# PLEK, Pleckstrin, Homo sapiens

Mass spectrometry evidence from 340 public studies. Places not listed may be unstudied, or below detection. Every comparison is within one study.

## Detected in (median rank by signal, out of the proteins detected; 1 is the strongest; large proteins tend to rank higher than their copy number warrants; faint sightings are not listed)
- platelets  no. 35 of 3100 (7 studies, 14 to 77)
- blood platelets  no. 46 of 2600 (4 studies, 28 to 68)
- mature monocyte-derived dendritic cells (Homo sapiens with human herpesvirus 2)  no. 100 of 3800 (1 study)
- monocyte-derived mature dendritic cells (Homo sapiens with Human alphaherpesvirus 2)  no. 120 of 3900 (1 study)
- mature monocyte-derived dendritic cells (Homo sapiens with human herpesvirus 1)  no. 120 of 3800 (1 study)
- monocyte-derived mature dendritic cells  no. 140 of 3900 (1 study)
- monocyte-derived mature dendritic cells (Homo sapiens with Human alphaherpesvirus 1)  no. 160 of 3900 (1 study)
- circulating osteoprogenitor cells  no. 140 of 2900 (1 study)
- intermediate monocytes  no. 180 of 4100 (1 study)
- mature monocyte-derived dendritic cells  no. 190 of 3800 (1 study)
- U937 cells  no. 240 of 5400 (6 studies, 160 to 940)
- HEL92.1.7 cells  no. 280 of 5800 (1 study)
- U1 cells (Homo sapiens with Human immunodeficiency virus 1)  no. 300 of 6400 (1 study)
- HEL cells  no. 290 of 5500 (1 study)
- monocyte-derived macrophages  no. 250 of 3900 (10 studies, middle half 160 to 820)
- occipital artery  no. 260 of 4200 (1 study)
- thrombus  no. 190 of 1800 (2 studies, 84 to 300)
- leukocytes  no. 140 of 880 (1 study)
- OCI-AML3 cells  no. 340 of 4300 (3 studies, 270 to 640)
- CD34+ bone marrow cells  no. 340 of 4100 (1 study)
- macrophages  no. 320 of 3600 (2 studies, 290 to 350)
- microglia  no. 470 of 7200 (1 study)
- OCI cells  no. 300 of 2900 (1 study)
- mural thrombus  no. 240 of 1700 (1 study)
- NB4 cells  no. 410 of 4900 (2 studies, 130 to 690)
- THP-1 cells (Homo sapiens with Mycobacterium marinum)  no. 340 of 3100 (1 study)
- peripheral blood leukemia cells  no. 490 of 5600 (3 studies, 410 to 700)
- bone marrow  no. 420 of 3800 (2 studies, 120 to 720)
- tonsil  no. 490 of 5000 (1 study)
- monocytes (Homo sapiens with Zika virus)  no. 370 of 2800 (1 study)
- PLB-985 cells  no. 540 of 5900 (1 study)
- tumor-associated macrophages  no. 490 of 4700 (2 studies, 170 to 800)
- blood neutrophils  no. 430 of 3500 (10 studies, middle half 370 to 650)
- white blood cells  no. 330 of 2100 (2 studies, 120 to 550)
- monocytes  no. 390 of 2900 (4 studies, 180 to 1400)
- THP-1 macrophages  no. 420 of 3200 (11 studies, middle half 320 to 710)
- PL-21 cells  no. 560 of 5700 (1 study)
- monocyte-derived dendritic cells  no. 340 of 2100 (1 study)
- KG-1 cells  no. 590 of 6000 (1 study)
- ML-2 cells  no. 590 of 5800 (1 study)
- SD-1 cells  no. 610 of 5700 (1 study)
- OCI-AML5 cells  no. 640 of 5900 (1 study)
- bronchoalveolar lavage fluid (Homo sapiens with Severe acute respiratory syndrome coronavirus 2)  no. 230 of 720 (1 study)
- iPSC-derived macrophages  no. 590 of 4500 (4 studies, 340 to 1400)
- leukemic stem/progenitor cells  no. 780 of 7800 (1 study)
- sputum  no. 460 of 2600 (1 study)
- blood serum  no. 220 of 540 (4 studies, 120 to 330)
- peripheral blood mononuclear cells  no. 770 of 5900 (5 studies, 110 to 2800)
- feces (microbial community with Homo sapiens)  no. 400 of 1600 (1 study)
- low-density neutrophils  no. 580 of 3200 (1 study)
- exhaled breath condensate  no. 170 of 270 (1 study)
- peripheral blood leukocytes  no. 680 of 4100 (1 study)
- peripheral blood AML blasts  no. 790 of 5500 (1 study)
- MOLM-13 cells  no. 820 of 5800 (3 studies, 190 to 5900)
- AML cells  no. 820 of 5800 (4 studies, 530 to 1200)
- Mono-Mac-6 cells  no. 830 of 6000 (1 study)
- sonicate fluid  no. 580 of 2700 (1 study)
- THP-1 cells  no. 740 of 4400 (18 studies, middle half 620 to 960)
- SKM-1 cells  no. 860 of 6000 (1 study)
- THP-1 cells (Homo sapiens with Semliki Forest virus)  no. 840 of 4900 (1 study)
- HPB-ALL cells  no. 680 of 3200 (1 study)
- spleen  no. 690 of 3200 (1 study)
- blood  no. 550 of 2000 (2 studies, 73 to 1000)
- saliva (microbial community with Homo sapiens)  no. 460 of 1400 (1 study)
- AML blasts  no. 940 of 5800 (2 studies, 310 to 1600)
- neutrophils  no. 670 of 2900 (5 studies, 410 to 1300)
- MM6 cells  no. 960 of 5900 (1 study)
- bone marrow leukemic blasts  no. 590 of 2200 (1 study)
- ME-1 cells  no. 970 of 5800 (1 study)
- red blood cells  no. 300 of 550 (1 study)
- bone marrow plasma cells  no. 850 of 4400 (2 studies, 690 to 1000)
- MV4-11 cells  no. 1000 of 6300 (6 studies, 490 to 5200)
- iPSC-derived microglia  no. 890 of 4800 (4 studies, 270 to 1100)
- EOL-1 cells  no. 990 of 5900 (1 study)
- blood plasma  no. 340 of 640 (9 studies, middle half 270 to 350)
- HMy2.C1R cells  no. 1200 of 7700 (1 study)
- 3D bone model  no. 800 of 3300 (1 study)
- HL-60 cells  no. 1000 of 5400 (5 studies, 530 to 1800)
- temporal artery  no. 900 of 4200 (1 study)
- OCI-AML2 cells  no. 1000 of 5200 (2 studies, 910 to 1100)
- cerebral thrombus  no. 320 of 530 (1 study)
- Ramos cells  no. 960 of 4500 (5 studies, 810 to 3200)
- CD34+ hematopoietic stem/progenitor cells  no. 1200 of 7000 (1 study)
- pelvis  no. 1100 of 5400 (1 study)
- mobilized peripheral blood CD34+ cells  no. 1300 of 8300 (1 study)
- vertebral bone marrow  no. 400 of 760 (1 study)
- OSU-CLL cells  no. 440 of 840 (1 study)
- Kasumi-1 cells  no. 1000 of 4500 (3 studies, 780 to 1200)
- RC-K8 cells  no. 1400 of 7800 (1 study)
- RPMI-8226 cells  no. 1200 of 6200 (2 studies, 580 to 1900)
- tumor interstitial fluid  no. 790 of 2200 (1 study)
- SIG-M5 cells  no. 1300 of 5800 (1 study)
- lymphoblastoid cells  no. 1000 of 3600 (2 studies, 680 to 1400)
- CD8+ T cells  no. 940 of 2600 (1 study)
- vertebra  no. 1400 of 5700 (1 study)
- drain fluid  no. 770 of 1500 (1 study)
- subcutaneous adipose tissue  no. 1400 of 4800 (2 studies, 720 to 2100)
- acute myeloid leukemia cells  no. 1300 of 4300 (1 study)
- T2 cells  no. 1400 of 4700 (1 study)
- T cells  no. 1500 of 5100 (3 studies, 320 to 2700)
- CD3+ T cells  no. 1200 of 3100 (1 study)
- C1R cells  no. 1000 of 2200 (1 study)
- pleura  no. 1600 of 5500 (1 study)
- THP-1 macrophages (Homo sapiens with Vaccinia virus)  no. 1800 of 7200 (1 study)
- adrenal medulla  no. 1100 of 2400 (1 study)
- MUTZ-3 cells  no. 1500 of 4200 (1 study)
- JeKo-1 cells  no. 1700 of 5500 (1 study)
- skull bone marrow  no. 1500 of 4300 (1 study)
- bronchoalveolar lavage fluid  no. 1000 of 2000 (3 studies, 560 to 2800)
- MEG-01 cells  no. 2000 of 7300 (2 studies, 1100 to 2900)
- skull  no. 1600 of 4200 (2 studies, 1300 to 1800)
- chronic lymphocytic leukemia cells  no. 1500 of 3800 (3 studies, 1100 to 1800)
- lung tumor  no. 1900 of 5700 (4 studies, 1600 to 2500)
- CD4+CCR6+ T cells  no. 1800 of 5000 (1 study)
- intervertebral disc  no. 930 of 1400 (1 study)
- uterine fluid  no. 1200 of 2400 (1 study)
- pancreatic tumor  no. 2300 of 8200 (2 studies, 2200 to 2300)
- lung  no. 2000 of 5800 (5 studies, 1400 to 3400)
- intervertebral disc (Homo sapiens with Mycobacterium tuberculosis)  no. 960 of 1400 (1 study)
- high-grade glioma  no. 1800 of 4600 (1 study)
- urinary bladder  no. 1400 of 3100 (2 studies, 690 to 2200)
- placenta  no. 1300 of 2500 (1 study)
- pelvis bone marrow  no. 1900 of 5500 (1 study)
- surgical drain fluid  no. 1100 of 1700 (1 study)
- metastatic pancreatic ductal adenocarcinoma tumor  no. 2200 of 7000 (1 study)
- liver metastasis  no. 2300 of 7000 (1 study)
- KG-1a cells  no. 2100 of 6000 (1 study)
- femoral artery  no. 1700 of 3600 (1 study)
- LP-1 cells  no. 2600 of 8100 (1 study)
- vertebra bone marrow  no. 2100 of 5400 (1 study)
- skin  no. 2000 of 4700 (3 studies, 1600 to 2500)
- colon  no. 2200 of 5800 (2 studies, 1600 to 2800)
- ACHN cells  no. 1700 of 3400 (1 study)
- melanoma  no. 2300 of 6100 (2 studies, 2000 to 2600)
- lymph node  no. 1300 of 2000 (1 study)
- conventional CD4+ T cells  no. 1600 of 3000 (1 study)
- Burkitt lymphoma tumor  no. 2200 of 4900 (1 study)
- tumor  no. 2600 of 6200 (1 study)
- MM.1S cells  no. 2500 of 5900 (7 studies, 780 to 3200)
- oral squamous cell carcinoma  no. 2200 of 4600 (1 study)
- TEX cells  no. 2700 of 6800 (1 study)
- visceral adipose tissue  no. 1600 of 2500 (1 study)
- WI-38 cells  no. 1700 of 2500 (1 study)
- SEM cells  no. 3000 of 8100 (1 study)
- skin-derived mast cells  no. 2200 of 4100 (1 study)
- colon mucosa  no. 1900 of 3000 (1 study)
- ileum  no. 2100 of 3500 (1 study)
- Caki-2 cells  no. 2100 of 3300 (1 study)
- ovarian tumor  no. 3100 of 7300 (3 studies, 2700 to 4800)
- breast  no. 2800 of 5900 (1 study)
- Jurkat cells  no. 3000 of 6700 (4 studies, 2600 to 3900)
- synovial membrane  no. 3100 of 7000 (1 study)
- liver  no. 2600 of 4900 (11 studies, middle half 2200 to 3200)
- adipose tissue mast cells  no. 2100 of 3000 (1 study)
- craniopharyngioma  no. 2800 of 5300 (1 study)
- placental villi  no. 2200 of 3200 (1 study)
- thyroid gland  no. 2500 of 4000 (1 study)
- colorectal tumor  no. 2800 of 5100 (4 studies, 1900 to 3200)
- placental villi (Homo sapiens with Zika virus)  no. 2200 of 3200 (1 study)
- aortic valve  no. 2500 of 3800 (1 study)
- OPM-2 cells  no. 3600 of 8100 (1 study)
- thoracic aorta  no. 3400 of 6800 (1 study)
- head and neck squamous cell carcinoma tumor  no. 4100 of 9200 (1 study)
- left atrium  no. 3100 of 5300 (1 study)
- carotid atherosclerotic plaque  no. 2900 of 4400 (1 study)
- mammary xenograft tumor (Homo sapiens with Mus musculus)  no. 3900 of 8100 (1 study)
- right atrium  no. 3200 of 5300 (1 study)
- CD8+ CAR-T cells  no. 3500 of 6400 (1 study)
- memory T cells  no. 3300 of 5500 (1 study)
- MCF-7 cells  no. 4000 of 7400 (1 study)
- mesenchymal stem cells  no. 4100 of 7500 (1 study)
- medulloblastoma  no. 4100 of 7200 (1 study)
- adrenal gland  no. 3900 of 6300 (1 study)
- OCI-Ly1 cells  no. 4400 of 7900 (1 study)
- lymphoma cell lines  no. 4700 of 9100 (1 study)
- pancreatic stroma  no. 3600 of 5300 (1 study)
- myocardium  no. 3900 of 6000 (1 study)
- RS4;11 cells  no. 3900 of 5800 (1 study)
- jejunal mucosa  no. 4500 of 6400 (1 study)
- SW620 cells  no. 4700 of 7200 (1 study)
- cultured cancer cells  no. 5300 of 8300 (1 study)
- LS1034 cells  no. 5400 of 7900 (1 study)
- Merkel cell carcinoma xenograft tumor (Homo sapiens with Mus musculus)  no. 6400 of 11000 (1 study)

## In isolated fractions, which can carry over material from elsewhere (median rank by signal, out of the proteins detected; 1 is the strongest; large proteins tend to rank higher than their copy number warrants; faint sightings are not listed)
- platelets, extracellular vesicles  no. 42 of 570 (2 studies, 26 to 58)
- platelets, secretome  no. 100 of 1900 (1 study)
- MDA-MB-231 cells, exosomes  no. 78 of 530 (1 study)
- leukocyte- and platelet-rich fibrin, culture medium  no. 110 of 900 (1 study)
- U937 cells, culture medium  no. 180 of 2100 (1 study)
- blood plasma, extracellular vesicles  no. 140 of 930 (9 studies, middle half 110 to 180)
- blood plasma, depleted of abundant proteins  no. 230 of 2200 (7 studies, 87 to 330)
- monocyte-derived macrophages, culture medium  no. 160 of 930 (1 study)
- C91/PL cells, virions (Homo sapiens with Human T-lymphotropic virus 1)  no. 290 of 2100 (1 study)
- hemodialysis filter membrane eluate, eluate  no. 240 of 1000 (1 study)
- mesenchymal stromal cells, extracellular vesicles  no. 350 of 2200 (1 study)
- BJAB cells, cell surface  no. 280 of 940 (1 study)
- MIHA cells, extracellular vesicles  no. 390 of 1800 (1 study)
- blood, depleted of abundant proteins  no. 320 of 1100 (1 study)
- MDS-L cells, nucleus  no. 480 of 2400 (1 study)
- MHCC97L cells, extracellular vesicles  no. 380 of 1500 (1 study)
- neutrophils, cytosol  no. 410 of 1500 (1 study)
- Jurkat cells, extracellular vesicles  no. 730 of 4600 (1 study)
- THP-1 cells, culture medium  no. 480 of 2000 (1 study)
- ascites, extracellular vesicles  no. 790 of 2900 (1 study)
- plasma cells, cell surface  no. 1000 of 3500 (1 study)

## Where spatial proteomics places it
- plasma membrane  THP-1 cells

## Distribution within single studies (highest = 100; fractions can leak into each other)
- haematopoietic and lymphoid cancer cell lines 100, autonomic ganglia cancer cell lines 28, biliary tract cancer cell lines 24, kidney cancer cell lines 17, down to endometrium cancer cell lines 8
- HCC1569 cells 100, BT-549 cells 74, LCC2 cells 47, HCC1954 cells 43, down to HCC70 cells 35
- HCC2157 cells 100, HCC1599 cells 46, BT-549 cells 46, MDA-MB-453 cells 42, down to HCC1937 cells 34
- Kupffer cells 100
- HEL92.1.7 cells 100, U-937 cells 90, PLB-985 cells 52, MV4-11 cells 51, down to SET-2 cells 1
- COG-LL-356h cells 100, CCRF-SB cells 92, HPB-ALL cells 52, COG-LL-355h cells 38, down to DND-41 cells 4
- pelvis 100, vertebra 63, skull 43
- stromal vascular fraction 100, white adipose tissue 50, adipocytes 27
- NOMO-1 cells 100, MOLM-16 cells 24, K562 cells 5

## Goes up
- EBV infection (2 days) vs uninfected [primary B cells isolated from human peripheral blood and cultured]: 1.4x (n=3)
- 6 h after induction vs uninduced, both DMSO vehicle [chromatin fraction of human BLaER1 cells]: 3.6x (n=3)
- 24 h after induction vs uninduced, both DMSO vehicle [chromatin fraction of human BLaER1 cells]: 11x (n=3)
- activated platelet-rich plasma vs platelet-poor plasma [blood plasma fractions of elderly patients after depletion of abundant proteins]: 11x (n=32)
- adipogenic differentiation (14 days) vs undifferentiated [human bone marrow-derived mesenchymal stromal cells expanded in culture]: 3.8x (n=5)
- CD44 siRNA knockdown vs control [human BT-20 breast cancer cells]: 1.9x (n=3)
- ancestral SARS-CoV-2 (7 days) vs UV-inactivated ancestral virus [human Calu-3 lung adenocarcinoma cells]: 1.8x (n=3)
- ancestral SARS-CoV-2 (7 days) vs not infected [human Calu-3 lung adenocarcinoma cells]: 2.5x (n=3)
- hESC-macrophage engraftment vs no macrophages, day 3 [engineered cardiac microtissues from human embryonic stem cell-derived cardiomyocytes and fibroblasts]: 2.1x (n=7)
- subarachnoid hemorrhage vs control [cerebrospinal fluid from human patients]: 1.8x (n=4)
- colorectal cancer vs adenoma [colorectal carcinoma tissue vs colorectal adenoma tissue]: 1.6x (n=30)
- sodium butyrate (0.5 mM, 5 days) vs undifferentiated [human HL-60 clone 15 cells]: 1.9x (n=4)
- sodium butyrate plus IL-5 (5 days) vs undifferentiated [human HL-60 clone 15 cells]: 2x (n=4)
- 10 mM FAC with copper vs untreated [human Huh7 hepatoma cells]: 1.6x (n=4)
- aneurysm tissue without thrombus vs control aorta [infrarenal abdominal aorta tissue from human adults]: 7.7x (n=5)
- IFNγ plus LPS (48 h) vs untreated [macrophages differentiated from human induced pluripotent stem cells]: 4.9x (n=3)
- IFNγ plus LPS vs IL-4 (48 h) [macrophages differentiated from human induced pluripotent stem cells]: 3.3x (n=3)
- lymphocyte-rich hepatocellular carcinoma vs adjacent normal tissue [formalin-fixed paraffin-embedded liver tissue from patients with hepatocellular carcinoma]: 2.8x (n=13)
- autoimmune hepatitis vs metabolic dysfunction-associated steatotic liver disease [liver tissue of adults]: 1.6x (n=15)
- M1 polarization (LPS + IFN-gamma) vs M2 polarization (IL-4 + IL-13) [in vitro polarized macrophages derived from blood monocytes of healthy donors]: 1.7x (n=3)
- CAF-induced MDSC vs immature dendritic cells [monocyte-derived myeloid cells from healthy human blood donors]: 2.3x (n=3)
- ZNF217 knockout vs wild type [human RC-K8 lymphoma cell clones]: 1.4x (n=4)
- skin incision vs contralateral non-incised skin [skin biopsies of human volunteers]: 1.9x (n=21)
- 2 days after wounding vs 1 day after wounding [full-thickness skin biopsies from leg wounds of healthy older adults]: 2x (n=14)
- 7 days after wounding vs 1 day after wounding [full-thickness skin biopsies from leg wounds of healthy older adults]: 1.6x (n=14)
- periprosthetic joint infection vs non-infectious arthroplasty failure [sonicate fluid from arthroplasty components removed at revision surgery from people]: 1.8x (n=24)
- M1 polarisation (IFN-γ and LPS) vs unpolarised M0 [serum-free conditioned medium from PMA-differentiated human THP-1 macrophages]: 5.5x (n=3)
- LPS + IFNγ (48 h) vs PBS control [PMA-differentiated human THP-1 macrophages]: 3x (n=4)
- reconditioning with whole blood vs decellularized [tissue-engineered human veins]: 4.8x (n=15)

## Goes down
- adrenocortical tumour vs normal adrenal tissue [adrenal gland tissue from children]: 1.6x (n=32)
- ML-792 (SUMOi) vs DMSO, 24 h after induction [chromatin fraction of human BLaER1 cells]: 3.8x (n=3)
- imatinib-resistant ImR vs parental K562, both drug-free [human K562 chronic myeloid leukemia cells and their imatinib-resistant derivative ImR]: 3.3x (n=4)
- 100 nM crenolanib vs DMSO control [extracellular vesicles secreted by human MOLM-14 acute myeloid leukemia cells]: 1.4x (n=3)
- 10 nM crenolanib plus 50 nM HPI-1 vs DMSO control [extracellular vesicles secreted by human MOLM-14 acute myeloid leukemia cells]: 1.4x (n=3)
- EZH2 inhibitor vs DMSO [human OCI-Ly18 diffuse large B cell lymphoma cells]: 2.2x (n=4)
- DOT1L inhibitor plus EZH2 inhibitor vs DMSO [human OCI-Ly18 diffuse large B cell lymphoma cells]: 2.2x (n=4)
- TNF plus cycloheximide (24 h) vs before treatment [culture supernatant of human THP-1 cells]: 1.8x (n=4)

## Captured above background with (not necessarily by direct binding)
- nanoparticle set A enrichment vs no nanoparticles [human cerebrospinal fluid peptides in the flow-through of mixed-mode anion exchange glycopeptide enrichment]: quantified only in Nanoparticle A (n=2)
- nanoparticle set B enrichment vs no nanoparticles [human cerebrospinal fluid peptides in the flow-through of mixed-mode anion exchange glycopeptide enrichment]: quantified only in Nanoparticle B (n=2)

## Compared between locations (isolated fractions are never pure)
- primary adipocytes vs stromal vascular fraction [Homo sapiens]: 3.8x lower (n=7)
- heparin cation exchange peak vs protein extract [guanidine-HCl extracts of thoracic aortic aneurysm tissue from patients]: 25x higher (n=4)
- nucleus vs cytosol, resting cells [Homo sapiens CD4+ T cells]: 3.5x lower (n=3)
- membrane/organelle fraction vs cytosol, resting cells [Homo sapiens CD4+ T cells]: 3.2x lower (n=3)
- HepG2 cells vs PH5CH hepatocytes [Homo sapiens]: 2.7x higher (n=3)
- 30,000 g pellet vs 10,000 g pellet [extracellular vesicles from conditioned medium of human Jurkat cells]: 1.9x higher (n=3)
- 100,000 g pellet vs 10,000 g pellet [extracellular vesicles from conditioned medium of human Jurkat cells]: 2.6x higher (n=3)
- skull vs pelvis [Homo sapiens]: 1.9x lower (n=15)
- whole adipose tissue vs stromal vascular fraction [Homo sapiens]: 1.9x lower (n=7)

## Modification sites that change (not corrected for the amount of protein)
- K108 acetylation (P08567): KANSL2 knockout vs wild type [human JJN3 multiple myeloma cells]: 2.5x lower (n=4)
- K147 acetylation (P08567): KANSL2 knockout vs wild type [human JJN3 multiple myeloma cells]: 1.9x lower (n=4)
- S117 phosphorylation (P08567): 30 min anti-IgM stimulation vs unstimulated, both with DMSO solvent [human BL-2 Burkitt lymphoma cells]: 1.4x higher (n=2)
- S117 phosphorylation (P08567): CRP-XL (10 µg/ml, 5 min) vs resting [washed blood platelets from healthy adult volunteers]: 1.7x higher (n=5)
- S117 phosphorylation (P08567): SCF (8 min) vs untreated [human skin-derived mast cells cultured from skin]: quantified only in SCF 8 min (n=3)
- T331 phosphorylation (P08567): CRP-XL (10 µg/ml, 5 min) vs resting [washed blood platelets from healthy adult volunteers]: 1.5x lower (n=5)
- Y189 phosphotyrosine (P08567): CRP-XL (10 µg/ml, 5 min) vs resting [washed blood platelets from healthy adult volunteers]: 1.4x lower (n=5)
- Y277 phosphotyrosine (P08567): CRP-XL (10 µg/ml, 5 min) vs resting [washed blood platelets from healthy adult volunteers]: 1.4x lower (n=5)